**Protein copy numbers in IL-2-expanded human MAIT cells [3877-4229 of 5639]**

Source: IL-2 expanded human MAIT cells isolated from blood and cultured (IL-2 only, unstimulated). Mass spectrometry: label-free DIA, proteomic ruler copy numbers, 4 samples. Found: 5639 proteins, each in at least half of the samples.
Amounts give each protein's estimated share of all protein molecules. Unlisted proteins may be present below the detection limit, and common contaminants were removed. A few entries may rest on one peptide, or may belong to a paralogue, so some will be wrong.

gene,description,abundance (ppm)
TMEM120A,Transmembrane protein 120A,4
COX15,Heme A synthase COX15,4
POLA2,DNA polymerase alpha subunit B,4
ALG12,"Dol-P-Man:Man(7)GlcNAc(2)-PP-Dol alpha-1,6-mannosyltransferase",4
ARMC6,Armadillo repeat-containing protein 6,4
VMA22,Vacuolar ATPase assembly protein VMA22,4
SHC1,SHC-transforming protein 1,4
INTS15,Integrator complex subunit 15,4
GNL3L,Guanine nucleotide-binding protein-like 3-like protein,4
NIPA1,Magnesium transporter NIPA1,4
ZNF24,Zinc finger protein 24,4
PRPF39,Pre-mRNA-processing factor 39,4
LAPTM5,Lysosomal-associated transmembrane protein 5,4
LUM,Lumican,4
ITSN2,Intersectin-2,4
COG7,Conserved oligomeric Golgi complex subunit 7,4
GALC,Galactocerebrosidase,4
STARD3NL,STARD3 N-terminal-like protein,4
PSAP,Prosaposin,4
CRYL1,Lambda-crystallin homolog,4
AZGP1,Zinc-alpha-2-glycoprotein,4
STRN4,Striatin-4,4
TOX4,TOX high mobility group box family member 4,3.9
ORC4,Origin recognition complex subunit 4,3.9
IL2RA,Interleukin-2 receptor subunit alpha,3.9
FRYL,Protein furry homolog-like,3.9
POLR2I,DNA-directed RNA polymerase II subunit RPB9,3.9
DCP1B,mRNA-decapping enzyme 1B,3.9
SKIC3,Superkiller complex protein 3,3.9
POGZ,Pogo transposable element with ZNF domain,3.9
NLRC3,NLR family CARD domain-containing protein 3,3.9
RIDA,2-iminobutanoate/2-iminopropanoate deaminase,3.9
EXOC5,Exocyst complex component 5,3.9
UBE2H,Ubiquitin-conjugating enzyme E2 H,3.9
RABGAP1L,Rab GTPase-activating protein 1-like,3.9
ELP5,Elongator complex protein 5,3.9
CHUK,Inhibitor of nuclear factor kappa-B kinase subunit alpha,3.9
CHURC1,Protein Churchill,3.9
DHX8,ATP-dependent RNA helicase DHX8,3.9
ITGA5,Integrin alpha-5,3.9
STRN3,Striatin-3,3.9
SEPTIN8,Septin-8,3.9
LIN7C,Protein lin-7 homolog C,3.9
SNTB2,Beta-2-syntrophin,3.9
CUL5,Cullin-5,3.9
JAK1,Tyrosine-protein kinase JAK1,3.9
RPE,Ribulose-phosphate 3-epimerase,3.9
MTMR6,"Phosphatidylinositol-3,5-bisphosphate 3-phosphatase MTMR6",3.9
SAMD1,Sterile alpha motif domain-containing protein 1,3.9
GRK6,G protein-coupled receptor kinase 6,3.9
ERCC3,General transcription and DNA repair factor IIH helicase/translocase subunit XPB,3.9
UBE4A,Ubiquitin conjugation factor E4 A,3.9
ITPR3,"Inositol 1,4,5-trisphosphate-gated calcium channel ITPR3",3.9
GPN1,GPN-loop GTPase 1,3.8
ACBD5,Acyl-CoA-binding domain-containing protein 5,3.8
KCMF1,E3 ubiquitin-protein ligase KCMF1,3.8
VPS37B,Vacuolar protein sorting-associated protein 37B,3.8
SPPL2A,Signal peptide peptidase-like 2A,3.8
PYCR3,Pyrroline-5-carboxylate reductase 3,3.8
PCBD1,Pterin-4-alpha-carbinolamine dehydratase,3.8
INO80E,INO80 complex subunit E,3.8
USP3,Ubiquitin carboxyl-terminal hydrolase 3,3.8
SRGAP2,SLIT-ROBO Rho GTPase-activating protein 2,3.8
SIRT5,"NAD-dependent protein deacylase sirtuin-5, mitochondrial",3.8
TMUB1,Transmembrane and ubiquitin-like domain-containing protein 1,3.8
PSTPIP2,Proline-serine-threonine phosphatase-interacting protein 2,3.8
NOL7,U3 small nucleolar RNA-associated protein NOL7,3.8
TNIP1,TNFAIP3-interacting protein 1,3.8
CLIP1,CAP-Gly domain-containing linker protein 1,3.8
SYNJ2BP,Synaptojanin-2-binding protein,3.8
MPHOSPH10,U3 small nucleolar ribonucleoprotein protein MPP10,3.8
OTUD4,OTU domain-containing protein 4,3.8
INTS1,Integrator complex subunit 1,3.8
CAMK1,Calcium/calmodulin-dependent protein kinase type 1,3.8
SLC4A7,Sodium bicarbonate cotransporter 3,3.8
CHKB,Choline/ethanolamine kinase,3.8
DPAGT1,UDP-N-acetylglucosamine--dolichyl-phosphate N-acetylglucosaminephosphotransferase,3.8
TRPT1,tRNA 2'-phosphotransferase 1,3.7
RPF1,Ribosome production factor 1,3.7
ARL6IP4,ADP-ribosylation factor-like protein 6-interacting protein 4,3.7
LGALS3BP,Galectin-3-binding protein,3.7
GINS3,DNA replication complex GINS protein PSF3,3.7
FBXW11,F-box/WD repeat-containing protein 11,3.7
SCPEP1,Retinoid-inducible serine carboxypeptidase,3.7
AGL,Glycogen debranching enzyme,3.7
RBM33,RNA-binding protein 33,3.7
IRF2BP1,Interferon regulatory factor 2-binding protein 1,3.7
MED4,Mediator of RNA polymerase II transcription subunit 4,3.7
PDIA5,Protein disulfide-isomerase A5,3.7
ZNF330,Zinc finger protein 330,3.7
MMTAG2,Multiple myeloma tumor-associated protein 2,3.7
MAP3K2,Mitogen-activated protein kinase kinase kinase 2,3.7
MACROD1,ADP-ribose glycohydrolase MACROD1,3.7
EXOC1,Exocyst complex component 1,3.7
MRPL51,Large ribosomal subunit protein mL51,3.7
SEMA4D,Semaphorin-4D,3.7
COG6,Conserved oligomeric Golgi complex subunit 6,3.7
SLC27A3,Long-chain fatty acid transport protein 3,3.7
KTI12,Protein KTI12 homolog,3.7
CHAF1B,Chromatin assembly factor 1 subunit B,3.6
TFB2M,"Dimethyladenosine transferase 2, mitochondrial",3.6
MLLT6,Protein AF-17,3.6
H1-0,Histone H1.0,3.6
RETREG2,Reticulophagy regulator 2,3.6
NIPBL,Nipped-B-like protein,3.6
ESCO2,N-acetyltransferase ESCO2,3.6
UBE2C,Ubiquitin-conjugating enzyme E2 C,3.6
PTGIS,Prostacyclin synthase,3.6
RIPK3,Receptor-interacting serine/threonine-protein kinase 3,3.6
UTP23,rRNA-processing protein UTP23 homolog,3.6
MAP3K7,Mitogen-activated protein kinase kinase kinase 7,3.6
GTF2H1,General transcription factor IIH subunit 1,3.6
B4GALT1,"Beta-1,4-galactosyltransferase 1",3.6
VAC14,Protein VAC14 homolog,3.6
TUT7,Terminal uridylyltransferase 7,3.6
S1PR4,Sphingosine 1-phosphate receptor 4,3.6
GIMAP6,GTPase IMAP family member 6,3.6
UBAP1,Ubiquitin-associated protein 1,3.6
ATE1,Arginyl-tRNA--protein transferase 1,3.6
KLC2,Kinesin light chain 2,3.6
POLR1G,DNA-directed RNA polymerase I subunit RPA34,3.6
LTN1,E3 ubiquitin-protein ligase listerin,3.6
VPS53,Vacuolar protein sorting-associated protein 53 homolog,3.5
PSME4,Proteasome activator complex subunit 4,3.5
BRD3,Bromodomain-containing protein 3,3.5
HSPA13,Heat shock 70 kDa protein 13,3.5
ZZEF1,Zinc finger ZZ-type and EF-hand domain-containing protein 1,3.5
DTNBP1,Dysbindin,3.5
NOL10,Nucleolar protein 10,3.5
GPAT4,Glycerol-3-phosphate acyltransferase 4,3.5
DSP,Desmoplakin,3.5
DNAAF5,Dynein axonemal assembly factor 5,3.5
EIF4E3,Eukaryotic translation initiation factor 4E type 3,3.5
CCR2,C-C chemokine receptor type 2,3.5
CASP10,Caspase-10,3.5
STAG1,Cohesin subunit SA-1,3.5
PTGR3,Prostaglandin reductase 3,3.5
NEDD1,Protein NEDD1,3.5
SHOC2,Leucine-rich repeat protein SHOC-2,3.5
CBX6,Chromobox protein homolog 6,3.5
PTPRA,Receptor-type tyrosine-protein phosphatase alpha,3.5
GNB1L,Guanine nucleotide-binding protein subunit beta-like protein 1,3.5
ACO1,Cytoplasmic aconitate hydratase,3.5
TTC9,Tetratricopeptide repeat protein 9A,3.5
GIPC1,PDZ domain-containing protein GIPC1,3.5
SKAP2,Src kinase-associated phosphoprotein 2,3.5
PIH1D1,PIH1 domain-containing protein 1,3.4
DSN1,Kinetochore-associated protein DSN1 homolog,3.4
SLC7A1,High affinity cationic amino acid transporter 1,3.4
TACC3,Transforming acidic coiled-coil-containing protein 3,3.4
NEDD9,Enhancer of filamentation 1,3.4
NHEJ1,Non-homologous end-joining factor 1,3.4
DUSP11,RNA/RNP complex-1-interacting phosphatase,3.4
IMP4,U3 small nucleolar ribonucleoprotein protein IMP4,3.4
MED15,Mediator of RNA polymerase II transcription subunit 15,3.4
PLEKHF2,Pleckstrin homology domain-containing family F member 2,3.4
TOR1AIP2,Torsin-1A-interacting protein 2,3.4
RASGRP1,RAS guanyl-releasing protein 1,3.4
RRAS,Ras-related protein R-Ras,3.4
FUCA1,Tissue alpha-L-fucosidase,3.4
TMPPE,Transmembrane protein with metallophosphoesterase domain,3.4
MAPK9,Mitogen-activated protein kinase 9,3.4
TMEM245,Transmembrane protein 245,3.4
CC2D1B,Coiled-coil and C2 domain-containing protein 1B,3.4
GTF2H2,General transcription factor IIH subunit 2,3.4
BTN3A3,Butyrophilin subfamily 3 member A3,3.4
RNF31,E3 ubiquitin-protein ligase RNF31,3.4
METTL13,eEF1A lysine and N-terminal methyltransferase,3.4
ZDHHC18,Palmitoyltransferase ZDHHC18,3.4
KIF4A,Chromosome-associated kinesin KIF4A,3.4
ABCC1,Multidrug resistance-associated protein 1,3.4
SLC35B1,Solute carrier family 35 member B1,3.4
RPP40,Ribonuclease P protein subunit p40,3.3
PNKD,Probable thioesterase PNKD,3.3
CD8B,T-cell surface glycoprotein CD8 beta chain,3.3
WDR89,WD repeat-containing protein 89,3.3
TTC38,Tetratricopeptide repeat protein 38,3.3
ARFGEF1,Brefeldin A-inhibited guanine nucleotide-exchange protein 1,3.3
LSG1,Large subunit GTPase 1 homolog,3.3
AUP1,Lipid droplet-regulating VLDL assembly factor AUP1,3.3
COQ5,"2-methoxy-6-polyprenyl-1,4-benzoquinol methylase, mitochondrial",3.3
PHC3,Polyhomeotic-like protein 3,3.3
UBQLN2,Ubiquilin-2,3.3
STAU2,Double-stranded RNA-binding protein Staufen homolog 2,3.3
EOMES,Eomesodermin homolog,3.3
LIPA,Lysosomal acid lipase/cholesteryl ester hydrolase,3.3
PITPNM1,Membrane-associated phosphatidylinositol transfer protein 1,3.3
MTIF2,"Translation initiation factor IF-2, mitochondrial",3.3
CLCNKB,Chloride channel protein ClC-Kb,3.3
MTIF3,"Translation initiation factor IF-3, mitochondrial",3.3
GOPC,Golgi-associated PDZ and coiled-coil motif-containing protein,3.3
NUDT3,Diphosphoinositol polyphosphate phosphohydrolase 1,3.3
ZCCHC3,Zinc finger CCHC domain-containing protein 3,3.3
DHPS,Deoxyhypusine synthase,3.3
YIPF4,Protein YIPF4,3.3
NVL,Nuclear valosin-containing protein-like,3.3
RNF121,E3 ubiquitin ligase RNF121,3.3
IRAK4,Interleukin-1 receptor-associated kinase 4,3.2
SMYD5,Protein-lysine N-trimethyltransferase SMYD5,3.2
VAMP4,Vesicle-associated membrane protein 4,3.2
MCAT,"Malonyl-CoA-acyl carrier protein transacylase, mitochondrial",3.2
SLC16A1,Monocarboxylate transporter 1,3.2
TUT1,Speckle targeted PIP5K1A-regulated poly(A) polymerase,3.2
SP4,Transcription factor Sp4,3.2
SYNE1,Nesprin-1,3.2
GTF2H3,General transcription factor IIH subunit 3,3.2
CNK3/IPCEF1/IPCEF1,CNK3/IPCEF1 fusion protein,3.2
PPP1R12C,Protein phosphatase 1 regulatory subunit 12C,3.2
ATPAF1,ATP synthase mitochondrial F1 complex assembly factor 1,3.2
CDC34,Ubiquitin-conjugating enzyme E2 R1,3.2
BMI1,Polycomb complex protein BMI-1,3.2
OSBPL11,Oxysterol-binding protein-related protein 11,3.2
POU2F1,"POU domain, class 2, transcription factor 1",3.2
EVI2B,Protein EVI2B,3.2
NPEPL1,Probable aminopeptidase NPEPL1,3.2
MATK,Megakaryocyte-associated tyrosine-protein kinase,3.2
NUDCD3,NudC domain-containing protein 3,3.2
MCTP2,Multiple C2 and transmembrane domain-containing protein 2,3.2
ALG11,"GDP-Man:Man(3)GlcNAc(2)-PP-Dol alpha-1,2-mannosyltransferase",3.2
UBE2R2,Ubiquitin-conjugating enzyme E2 R2,3.2
TRIM38,E3 ubiquitin-protein ligase TRIM38,3.2
VMA12,Vacuolar ATPase assembly protein VMA12,3.2
SMC6,Structural maintenance of chromosomes protein 6,3.2
DYRK1A,Dual specificity tyrosine-phosphorylation-regulated kinase 1A,3.1
HEATR3,HEAT repeat-containing protein 3,3.1
ARSB,Arylsulfatase B,3.1
ELOA,Elongin-A,3.1
POLR1B,DNA-directed RNA polymerase I subunit RPA2,3.1
MAFG,Transcription factor MafG,3.1
ANKZF1,tRNA endonuclease ANKZF1,3.1
GINS1,DNA replication complex GINS protein PSF1,3.1
HGH1,Protein HGH1 homolog,3.1
INTS8,Integrator complex subunit 8,3.1
DHRS1,Dehydrogenase/reductase SDR family member 1,3.1
MKRN2,E3 ubiquitin-protein ligase makorin-2,3.1
RABGEF1,Rab5 GDP/GTP exchange factor,3.1
ZNF148,Zinc finger protein 148,3.1
COG3,Conserved oligomeric Golgi complex subunit 3,3.1
CIAO2A,Cytosolic iron-sulfur assembly component 2A,3.1
CBLL1,E3 ubiquitin-protein ligase Hakai,3.1
TNFRSF9,Tumor necrosis factor receptor superfamily member 9,3.1
PPP6R2,Serine/threonine-protein phosphatase 6 regulatory subunit 2,3.1
CHTF18,Chromosome transmission fidelity protein 18 homolog,3.1
TRAPPC11,Trafficking protein particle complex subunit 11,3.1
VTI1A,Vesicle transport through interaction with t-SNAREs homolog 1A,3.1
UBE2S,Ubiquitin-conjugating enzyme E2 S,3.1
KLRG1,Killer cell lectin-like receptor subfamily G member 1,3.1
FAM241A,Uncharacterized protein FAM241A,3
ANTXR2,Anthrax toxin receptor 2,3
VIRMA,Protein virilizer homolog,3
SSBP3,Single-stranded DNA-binding protein 3,3
IKBIP,Inhibitor of nuclear factor kappa-B kinase-interacting protein,3
ACTR6,Actin-related protein 6,3
GPR180,Integral membrane protein GPR180,3
MPC1,Mitochondrial pyruvate carrier 1,3
C15orf40,UPF0235 protein C15orf40,3
REXO4,RNA exonuclease 4,3
NAGLU,Alpha-N-acetylglucosaminidase,3
WASHC1/WASH3P/WASH2P,WASH complex subunit 1,3
RNASEL,2-5A-dependent ribonuclease,3
IRF5,Interferon regulatory factor 5,3
ATP7A,Copper-transporting ATPase 1,3
TRIM33,E3 ubiquitin-protein ligase TRIM33,3
SMARCA4,SWI/SNF-related matrix-associated actin-dependent regulator of chromatin subfamily A member 4,3
POLR3F,DNA-directed RNA polymerase III subunit RPC6,3
CYTIP,Cytohesin-interacting protein,3
NLRX1,NLR family member X1,3
EARS2,"Nondiscriminating glutamyl-tRNA synthetase EARS2, mitochondrial",3
SUGP1,SURP and G-patch domain-containing protein 1,3
KSR1,Kinase suppressor of Ras 1,3
ISG20L2,Interferon-stimulated 20 kDa exonuclease-like 2,3
HSF1,Heat shock factor protein 1,3
CSTF2T,Cleavage stimulation factor subunit 2 tau variant,3
TRIM59/IFT80,Tripartite motif-containing protein 59,3
ZNF830,Zinc finger protein 830,3
SPNS1,Protein spinster homolog 1,3
TRAF2,TNF receptor-associated factor 2,3
GEMIN6,Gem-associated protein 6,3
GRN,Progranulin,3
GPAM,"Glycerol-3-phosphate acyltransferase 1, mitochondrial",2.9
C1orf174,UPF0688 protein C1orf174,2.9
DDX51,ATP-dependent RNA helicase DDX51,2.9
ORC2,Origin recognition complex subunit 2,2.9
ADAM8,Disintegrin and metalloproteinase domain-containing protein 8,2.9
GGA1,ADP-ribosylation factor-binding protein GGA1,2.9
RAP2A,Ras-related protein Rap-2a,2.9
PARP16,Protein mono-ADP-ribosyltransferase PARP16,2.9
KIAA2013,Uncharacterized protein KIAA2013,2.9
MAFF,Transcription factor MafF,2.9
MPHOSPH8,M-phase phosphoprotein 8,2.9
CLUH,Clustered mitochondria protein homolog,2.9
ZMIZ1,Zinc finger MIZ domain-containing protein 1,2.9
WNK1,Serine/threonine-protein kinase WNK1,2.9
ELP6,Elongator complex protein 6,2.9
TOPBP1,DNA topoisomerase 2-binding protein 1,2.9
PHACTR2,Phosphatase and actin regulator 2,2.9
PIAS4,E3 SUMO-protein ligase PIAS4,2.9
CEP97,Centrosomal protein of 97 kDa,2.9
DDX10,Probable ATP-dependent RNA helicase DDX10,2.9
PDE3B,"cGMP-inhibited 3',5'-cyclic phosphodiesterase 3B",2.9
GFER,FAD-linked sulfhydryl oxidase ALR,2.9
DCTN3,Dynactin subunit 3,2.9
RYBP,RING1 and YY1-binding protein,2.9
GPATCH11,G patch domain-containing protein 11,2.9
ASPSCR1,Tether containing UBX domain for GLUT4,2.9
MT-CYB,Cytochrome b,2.9
TXLNG,Gamma-taxilin,2.8
OTULINL,Inactive ubiquitin thioesterase OTULINL,2.8
RPP14,Ribonuclease P protein subunit p14,2.8
SIGIRR,Single Ig IL-1-related receptor,2.8
EEIG1,Early estrogen-induced gene 1 protein,2.8
RSL24D1,Probable ribosome biogenesis protein RLP24,2.8
NMNAT1,Nicotinamide/nicotinic acid mononucleotide adenylyltransferase 1,2.8
ATP6V0A2,V-type proton ATPase 116 kDa subunit a 2,2.8
DGKZ,Diacylglycerol kinase zeta,2.8
SLC25A16,Solute carrier family 25 member 16,2.8
TBC1D10B,TBC1 domain family member 10B,2.8
WRNIP1,ATPase WRNIP1,2.8
PFDN5,Prefoldin subunit 5,2.8
ATPAF2,ATP synthase mitochondrial F1 complex assembly factor 2,2.8
FBRS,Probable fibrosin-1,2.8
CRTAP,Cartilage-associated protein,2.8
PRORP,Mitochondrial ribonuclease P catalytic subunit,2.8
APTX,Aprataxin,2.8
C1GALT1C1,C1GALT1-specific chaperone 1,2.8
DSCC1,Sister chromatid cohesion protein DCC1,2.8
SIRT2,NAD-dependent protein deacetylase sirtuin-2,2.8
TBC1D9B,TBC1 domain family member 9B,2.8
KIF21A,Kinesin-like protein KIF21A,2.8
TACC1,Transforming acidic coiled-coil-containing protein 1,2.8
LTV1,Protein LTV1 homolog,2.8
PRCC,Proline-rich protein PRCC,2.8
MAN1A1,"Mannosyl-oligosaccharide 1,2-alpha-mannosidase IA",2.8
MEPCE,7SK snRNA methylphosphate capping enzyme,2.8
LHPP,Phospholysine phosphohistidine inorganic pyrophosphate phosphatase,2.8
YTHDF3,YTH domain-containing family protein 3,2.8
TMEM223,Transmembrane protein 223,2.8
BCL2L11,Bcl-2-like protein 11,2.8
WDR6,tRNA (34-2'-O)-methyltransferase regulator WDR6,2.8
KIF23,Kinesin-like protein KIF23,2.8
SMAD4,Mothers against decapentaplegic homolog 4,2.8
TGOLN2,Trans-Golgi network integral membrane protein 2,2.8
UBASH3B,Ubiquitin-associated and SH3 domain-containing protein B,2.7
VEZF1,Vascular endothelial zinc finger 1,2.7
FTSJ1,tRNA (cytidine(32)/guanosine(34)-2'-O)-methyltransferase,2.7
REEP4,Receptor expression-enhancing protein 4,2.7
CTDNEP1,CTD nuclear envelope phosphatase 1,2.7
RANBP10,Ran-binding protein 10,2.7
RABGGTB,Geranylgeranyl transferase type-2 subunit beta,2.7
HIRIP3,HIRA-interacting protein 3,2.7
IPO11,Importin-11,2.7
VRK3,Serine/threonine-protein kinase VRK3,2.7
CIP2A,Protein CIP2A,2.7